Caenorhabditis elegans mag-1, Protein mago nashi homolog [P49029]

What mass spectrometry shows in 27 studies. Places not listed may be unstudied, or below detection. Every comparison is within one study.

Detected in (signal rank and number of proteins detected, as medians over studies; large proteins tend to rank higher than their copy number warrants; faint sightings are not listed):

L4 larva — #640 of 6000 (1 study)
embryo — #380 of 1900 (1 study)
gonad — #580 of 2500 (1 study)
dauer larva — #730 of 3100 (1 study)
larva — #770 of 3300 (1 study)
whole body — #1100 of 5100 (7 studies, 600 to 1200)
adult worm — #750 of 2100 (1 study)
whole animal — #1200 of 4700 (4 studies, 780 to 1600)
gravid adult — #1100 of 3400 (1 study)
whole organism — #1300 of 4100 (6 studies, 650 to 1600)
intestine — #1000 of 2100 (1 study)
young adult — #1600 of 5200 (2 studies, 850 to 2300)

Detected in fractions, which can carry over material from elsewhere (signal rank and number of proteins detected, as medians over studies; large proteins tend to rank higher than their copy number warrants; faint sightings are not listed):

L4 larva, mitochondria — #510 of 5900 (1 study)
whole-animal lysate, insoluble fraction — #500 of 2700 (1 study)
whole-animal lysate, soluble fraction — #750 of 4000 (1 study)

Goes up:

adult day 10 vs adult day 5 — single whole adult Caenorhabditis elegans worms — 1.7-fold (n=10)
day 6 vs day 0, wild type — insoluble protein aggregates from Caenorhabditis elegans — 2.2-fold (n=3)

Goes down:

adult day 5 vs adult day 1 — single whole adult Caenorhabditis elegans worms — 2.1-fold (n=11)

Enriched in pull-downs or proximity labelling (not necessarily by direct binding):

ENDU-2::EGFP pull-down vs control pull-down — anti-GFP immunoprecipitates from Caenorhabditis elegans animals — quantified only in ENDU-2 IP (n=2)

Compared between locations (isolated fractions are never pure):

gonad vs intestine, single-worm tissue — Caenorhabditis elegans — 2.4-fold higher (n=6)
gonad vs intestine, tissue pooled from five worms — Caenorhabditis elegans — 2-fold higher (n=4)
gonad vs intestine — Caenorhabditis elegans — 6.2-fold higher (n=3)